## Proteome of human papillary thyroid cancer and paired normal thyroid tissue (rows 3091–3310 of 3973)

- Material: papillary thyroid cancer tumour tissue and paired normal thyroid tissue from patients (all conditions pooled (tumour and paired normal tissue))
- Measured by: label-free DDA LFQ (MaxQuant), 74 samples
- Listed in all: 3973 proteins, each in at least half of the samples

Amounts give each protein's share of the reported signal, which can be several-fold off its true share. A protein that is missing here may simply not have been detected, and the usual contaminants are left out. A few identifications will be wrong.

- LMAN2L [Q9H0V9] | 9.5 ppm, detected in 54 of 74
- MRPL45 [Q9BRJ2] | 9.5 ppm, detected in 41 of 74
- PAPSS2 [O95340] | 9.5 ppm, detected in 61 of 74
- CDK3 [Q00526] | 9.5 ppm, detected in 56 of 74
- WBP2 [Q969T9] | 9.5 ppm, detected in 48 of 74
- IGHV3-64D [A0A0J9YX35] | 9.5 ppm, detected in 51 of 74
- PIK3R1 [P27986] | 9.5 ppm, detected in 50 of 74
- TMLHE [Q9NVH6] | 9.5 ppm, detected in 55 of 74
- F12 [P00748] | 9.5 ppm, detected in 53 of 74
- EMG1 [Q92979] | 9.5 ppm, detected in 47 of 74
- GOPC [Q9HD26] | 9.5 ppm, detected in 59 of 74
- MSH2 [P43246] | 9.5 ppm, detected in 63 of 74
- PTCD3 [Q96EY7] | 9.5 ppm, detected in 46 of 74
- COPS7A [Q9UBW8] | 9.5 ppm, detected in 68 of 74
- GHDC [Q8N2G8] | 9.5 ppm, detected in 47 of 74
- MTARC1 [Q5VT66] | 9.5 ppm, detected in 57 of 74
- GALNS [P34059] | 9.4 ppm, detected in 50 of 74
- CFL2 [Q9Y281] | 9.4 ppm, detected in 68 of 74
- MFN2 [O95140] | 9.4 ppm, detected in 52 of 74
- CLPX [O76031] | 9.4 ppm, detected in 44 of 74
- APLP2 [Q06481] | 9.4 ppm, detected in 48 of 74
- MEAK7 [Q6P9B6] | 9.4 ppm, detected in 39 of 74
- ALDH1L1 [O75891] | 9.4 ppm, detected in 51 of 74
- RAB4A [P20338] | 9.4 ppm, detected in 58 of 74
- EMC8 [O43402] | 9.4 ppm, detected in 60 of 74
- LGALS9 [O00182] | 9.3 ppm, detected in 49 of 74
- NKX2-1/NKX2-4 [P43699] | 9.3 ppm, detected in 43 of 74
- ARPIN [Q7Z6K5] | 9.3 ppm, detected in 54 of 74
- PHKG2 [P15735] | 9.3 ppm, detected in 48 of 74
- RNMT [O43148] | 9.3 ppm, detected in 48 of 74
- CPSF2 [Q9P2I0] | 9.2 ppm, detected in 51 of 74
- SNX8 [Q9Y5X2] | 9.2 ppm, detected in 42 of 74
- LPCAT3 [Q6P1A2] | 9.2 ppm, detected in 62 of 74
- PNKP [Q96T60] | 9.2 ppm, detected in 65 of 74
- MARK2 [Q7KZI7] | 9.2 ppm, detected in 56 of 74
- PPP1R8 [Q12972] | 9.2 ppm, detected in 54 of 74
- RUFY3 [Q7L099] | 9.2 ppm, detected in 60 of 74
- FBXO2 [Q9UK22] | 9.2 ppm, detected in 49 of 74
- ANO6 [Q4KMQ2] | 9.1 ppm, detected in 45 of 74
- AZU1 [P20160] | 9.1 ppm, detected in 69 of 74
- ABRAXAS2 [Q15018] | 9.1 ppm, detected in 59 of 74
- SLC27A2 [O14975] | 9.1 ppm, detected in 47 of 74
- SCAMP1 [O15126] | 9.1 ppm, detected in 49 of 74
- DCTN6 [O00399] | 9.1 ppm, detected in 68 of 74
- FEN1 [P39748] | 9.1 ppm, detected in 39 of 74
- ITM2B [Q9Y287] | 9.1 ppm, detected in 53 of 74
- MPC1 [Q9Y5U8] | 9.1 ppm, detected in 40 of 74
- VPS26C [O14972] | 9.1 ppm, detected in 44 of 74
- SCYL1 [Q96KG9] | 9.1 ppm, detected in 48 of 74
- ABCA8 [O94911] | 9.1 ppm, detected in 53 of 74
- TNFAIP8 [O95379] | 9.1 ppm, detected in 57 of 74
- ARFGAP2 [Q8N6H7] | 9.1 ppm, detected in 53 of 74
- ATP2B1 [P20020] | 9.1 ppm, detected in 59 of 74
- RBM5 [P52756] | 9.1 ppm, detected in 61 of 74
- ARRB1 [P49407] | 9.1 ppm, detected in 41 of 74
- CKM [P06732] | 9.1 ppm, detected in 62 of 74
- ARL6IP1 [Q15041] | 9 ppm, detected in 51 of 74
- DTX3L [Q8TDB6] | 9 ppm, detected in 53 of 74
- TRIM56 [Q9BRZ2] | 9 ppm, detected in 52 of 74
- TIMM29 [Q9BSF4] | 9 ppm, detected in 45 of 74
- EFR3A [Q14156] | 9 ppm, detected in 37 of 74
- MAP4K4 [O95819] | 9 ppm, detected in 43 of 74
- FKBP7 [Q9Y680] | 8.9 ppm, detected in 50 of 74
- PSME3 [P61289] | 8.9 ppm, detected in 50 of 74
- NBEA [Q8NFP9] | 8.9 ppm, detected in 39 of 74
- FBXO7 [Q9Y3I1] | 8.9 ppm, detected in 48 of 74
- SULT1A4/SULT1A3 [P0DMN0] | 8.9 ppm, detected in 41 of 74
- FAM50A [Q14320] | 8.9 ppm, detected in 51 of 74
- NMI [Q13287] | 8.9 ppm, detected in 59 of 74
- GRK2 [P25098] | 8.9 ppm, detected in 52 of 74
- UBAC1 [Q9BSL1] | 8.8 ppm, detected in 48 of 74
- BPNT2 [Q9NX62] | 8.8 ppm, detected in 50 of 74
- PALS1 [Q8N3R9] | 8.8 ppm, detected in 52 of 74
- ATP6V1F [Q16864] | 8.8 ppm, detected in 56 of 74
- PPOX [P50336] | 8.8 ppm, detected in 46 of 74
- GLYR1 [Q49A26] | 8.8 ppm, detected in 64 of 74
- HLA-DQB1 [P01920] | 8.8 ppm, detected in 55 of 74
- UAP1 [Q16222] | 8.8 ppm, detected in 54 of 74
- AARSD1 [Q9BTE6] | 8.7 ppm, detected in 58 of 74
- RGS10 [O43665] | 8.7 ppm, detected in 68 of 74
- ELMO3 [Q96BJ8] | 8.7 ppm, detected in 54 of 74
- GHITM [Q9H3K2] | 8.7 ppm, detected in 50 of 74
- NARS2 [Q96I59] | 8.7 ppm, detected in 40 of 74
- VTI1A [Q96AJ9] | 8.6 ppm, detected in 48 of 74
- RDH14 [Q9HBH5] | 8.6 ppm, detected in 58 of 74
- LSS [P48449] | 8.6 ppm, detected in 63 of 74
- ECHDC2 [Q86YB7] | 8.6 ppm, detected in 46 of 74
- NDUFAF3 [Q9BU61] | 8.6 ppm, detected in 62 of 74
- SPG7 [Q9UQ90] | 8.5 ppm, detected in 66 of 74
- CRELD2 [Q6UXH1] | 8.5 ppm, detected in 54 of 74
- SLC35A4 [L0R6Q1] | 8.5 ppm, detected in 56 of 74
- MRPL46 [Q9H2W6] | 8.5 ppm, detected in 45 of 74
- ARAF [P10398] | 8.5 ppm, detected in 52 of 74
- CLPB [Q9H078] | 8.5 ppm, detected in 53 of 74
- YBX3 [P16989] | 8.5 ppm, detected in 63 of 74
- MPP7 [Q5T2T1] | 8.5 ppm, detected in 51 of 74
- FHL3 [Q13643] | 8.5 ppm, detected in 48 of 74
- FBXO22 [Q8NEZ5] | 8.5 ppm, detected in 55 of 74
- GOLGA5 [Q8TBA6] | 8.4 ppm, detected in 63 of 74
- VPS28 [Q9UK41] | 8.4 ppm, detected in 52 of 74
- GNB4 [Q9HAV0] | 8.4 ppm, detected in 61 of 74
- TIMM21 [Q9BVV7] | 8.4 ppm, detected in 54 of 74
- SULT1C2 [O00338] | 8.4 ppm, detected in 53 of 74
- PPIE [Q9UNP9] | 8.4 ppm, detected in 50 of 74
- CDC23 [Q9UJX2] | 8.4 ppm, detected in 55 of 74
- HIGD2A [Q9BW72] | 8.4 ppm, detected in 42 of 74
- B3GLCT [Q6Y288] | 8.4 ppm, detected in 38 of 74
- LXN [Q9BS40] | 8.4 ppm, detected in 56 of 74
- CCDC91 [Q7Z6B0] | 8.4 ppm, detected in 45 of 74
- WDR82 [Q6UXN9] | 8.3 ppm, detected in 56 of 74
- CPSF3 [Q9UKF6] | 8.3 ppm, detected in 45 of 74
- BAG1 [Q99933] | 8.3 ppm, detected in 61 of 74
- PTK2B [Q14289] | 8.3 ppm, detected in 53 of 74
- SLFN5 [Q08AF3] | 8.3 ppm, detected in 45 of 74
- RHOG [P84095] | 8.3 ppm, detected in 55 of 74
- RBM10 [P98175] | 8.3 ppm, detected in 44 of 74
- TOR1AIP2 [Q8NFQ8] | 8.3 ppm, detected in 57 of 74
- DHX29 [Q7Z478] | 8.3 ppm, detected in 59 of 74
- RAB9A [P51151] | 8.2 ppm, detected in 53 of 74
- CARHSP1 [Q9Y2V2] | 8.2 ppm, detected in 57 of 74
- GIT1 [Q9Y2X7] | 8.2 ppm, detected in 50 of 74
- TMEM119 [Q4V9L6] | 8.2 ppm, detected in 51 of 74
- TBC1D13 [Q9NVG8] | 8.2 ppm, detected in 46 of 74
- COG3 [Q96JB2] | 8.2 ppm, detected in 41 of 74
- DCLK1 [O15075] | 8.2 ppm, detected in 58 of 74
- SORBS1 [Q9BX66] | 8.2 ppm, detected in 62 of 74
- HSPA13 [P48723] | 8.2 ppm, detected in 53 of 74
- MT-ND4 [P03905] | 8.2 ppm, detected in 51 of 74
- ITPR2 [Q14571] | 8.1 ppm, detected in 42 of 74
- PYROXD2 [Q8N2H3] | 8.1 ppm, detected in 53 of 74
- GLT8D1 [Q68CQ7] | 8.1 ppm, detected in 46 of 74
- CD14 [P08571] | 8.1 ppm, detected in 47 of 74
- ZAP70 [P43403] | 8.1 ppm, detected in 42 of 74
- THOC6 [Q86W42] | 8.1 ppm, detected in 53 of 74
- TRIOBP [Q9H2D6] | 8.1 ppm, detected in 56 of 74
- PYCR3 [Q53H96] | 8.1 ppm, detected in 60 of 74
- SYAP1 [Q96A49] | 8.1 ppm, detected in 59 of 74
- IMPACT [Q9P2X3] | 8.1 ppm, detected in 57 of 74
- VPS26B [Q4G0F5] | 8.1 ppm, detected in 44 of 74
- SHPK [Q9UHJ6] | 8.1 ppm, detected in 63 of 74
- RNASE3 [P12724] | 8 ppm, detected in 40 of 74
- NAT10 [Q9H0A0] | 8 ppm, detected in 48 of 74
- SPG21 [Q9NZD8] | 8 ppm, detected in 46 of 74
- EPN1 [Q9Y6I3] | 8 ppm, detected in 56 of 74
- RBP1 [P09455] | 8 ppm, detected in 44 of 74
- CUL4B [Q13620] | 8 ppm, detected in 56 of 74
- GCLM [P48507] | 8 ppm, detected in 63 of 74
- NHP2 [Q9NX24] | 8 ppm, detected in 39 of 74
- MAVS [Q7Z434] | 7.9 ppm, detected in 57 of 74
- RING1 [Q06587] | 7.9 ppm, detected in 47 of 74
- ATP2C1 [P98194] | 7.9 ppm, detected in 56 of 74
- WRNIP1 [Q96S55] | 7.9 ppm, detected in 38 of 74
- TOMM34 [Q15785] | 7.9 ppm, detected in 44 of 74
- SDC4 [P31431] | 7.9 ppm, detected in 45 of 74
- MTHFD1L [Q6UB35] | 7.9 ppm, detected in 45 of 74
- TAOK3 [Q9H2K8] | 7.9 ppm, detected in 47 of 74
- DNAJC5 [Q9H3Z4] | 7.9 ppm, detected in 60 of 74
- MRPL19 [P49406] | 7.9 ppm, detected in 44 of 74
- WASHC2A [Q641Q2] | 7.9 ppm, detected in 50 of 74
- MT-ND5 [P03915] | 7.8 ppm, detected in 55 of 74
- COA3 [Q9Y2R0] | 7.8 ppm, detected in 51 of 74
- MRPS34 [P82930] | 7.8 ppm, detected in 55 of 74
- PPBP [P02775] | 7.8 ppm, detected in 41 of 74
- TMEM11 [P17152] | 7.8 ppm, detected in 54 of 74
- VPS11 [Q9H270] | 7.8 ppm, detected in 41 of 74
- SLC35B2 [Q8TB61] | 7.8 ppm, detected in 61 of 74
- EIF2B2 [P49770] | 7.8 ppm, detected in 52 of 74
- RTF1 [Q92541] | 7.8 ppm, detected in 60 of 74
- CARS2 [Q9HA77] | 7.8 ppm, detected in 55 of 74
- MAN1A1 [P33908] | 7.7 ppm, detected in 46 of 74
- RICTOR [Q6R327] | 7.7 ppm, detected in 41 of 74
- ADGRG1 [Q9Y653] | 7.7 ppm, detected in 52 of 74
- MVK [Q03426] | 7.7 ppm, detected in 51 of 74
- PCNP [Q8WW12] | 7.7 ppm, detected in 49 of 74
- ATP5ME [P56385] | 7.7 ppm, detected in 46 of 74
- RETSAT [Q6NUM9] | 7.7 ppm, detected in 61 of 74
- SCOC [Q9UIL1] | 7.7 ppm, detected in 47 of 74
- DNM3 [Q9UQ16] | 7.7 ppm, detected in 50 of 74
- DHTKD1 [Q96HY7] | 7.7 ppm, detected in 53 of 74
- PBRM1 [Q86U86] | 7.7 ppm, detected in 58 of 74
- LAMTOR4 [Q0VGL1] | 7.7 ppm, detected in 37 of 74
- HMG20A [Q9NP66] | 7.7 ppm, detected in 47 of 74
- TBC1D24 [Q9ULP9] | 7.7 ppm, detected in 57 of 74
- CGN [Q9P2M7] | 7.7 ppm, detected in 57 of 74
- PHKB [Q93100] | 7.6 ppm, detected in 55 of 74
- PEX11B [O96011] | 7.6 ppm, detected in 50 of 74
- MRPS26 [Q9BYN8] | 7.6 ppm, detected in 48 of 74
- NRP2 [O60462] | 7.6 ppm, detected in 58 of 74
- GNAO1 [P09471] | 7.6 ppm, detected in 55 of 74
- TBK1 [Q9UHD2] | 7.6 ppm, detected in 43 of 74
- PUM3 [Q15397] | 7.6 ppm, detected in 44 of 74
- ABCB10 [Q9NRK6] | 7.6 ppm, detected in 48 of 74
- PPP4C [P60510] | 7.6 ppm, detected in 50 of 74
- SNTA1 [Q13424] | 7.6 ppm, detected in 49 of 74
- CGNL1 [Q0VF96] | 7.5 ppm, detected in 59 of 74
- CRTAP [O75718] | 7.5 ppm, detected in 43 of 74
- NOP2 [P46087] | 7.5 ppm, detected in 53 of 74
- SLC16A3 [O15427] | 7.5 ppm, detected in 55 of 74
- SIRT5 [Q9NXA8] | 7.5 ppm, detected in 45 of 74
- CNPY4 [Q8N129] | 7.5 ppm, detected in 54 of 74
- SLC25A22 [Q9H936] | 7.5 ppm, detected in 50 of 74
- SARG [Q9BW04] | 7.4 ppm, detected in 46 of 74
- PPFIA1 [Q13136] | 7.4 ppm, detected in 45 of 74
- COG5 [Q9UP83] | 7.4 ppm, detected in 64 of 74
- FAM98A [Q8NCA5] | 7.4 ppm, detected in 48 of 74
- SH3PXD2B [A1X283] | 7.4 ppm, detected in 58 of 74
- MRI1 [Q9BV20] | 7.4 ppm, detected in 63 of 74
- PAM [P19021] | 7.4 ppm, detected in 40 of 74
- MLF2 [Q15773] | 7.4 ppm, detected in 39 of 74
- RETREG3 [Q86VR2] | 7.3 ppm, detected in 67 of 74
- TRIM21 [P19474] | 7.3 ppm, detected in 51 of 74
- CDKN2AIP [Q9NXV6] | 7.3 ppm, detected in 66 of 74
- CD82 [P27701] | 7.3 ppm, detected in 45 of 74
- PAX8 [Q06710] | 7.3 ppm, detected in 50 of 74
- SF3B5 [Q9BWJ5] | 7.3 ppm, detected in 53 of 74
- BIN1 [O00499] | 7.3 ppm, detected in 59 of 74
- PPP1R2B/PPP1R2 [Q6NXS1] | 7.3 ppm, detected in 61 of 74
- ILKAP [Q9H0C8] | 7.3 ppm, detected in 53 of 74
- CSRP3 [P50461] | 7.3 ppm, detected in 63 of 74
- PDE8B [O95263] | 7.3 ppm, detected in 48 of 74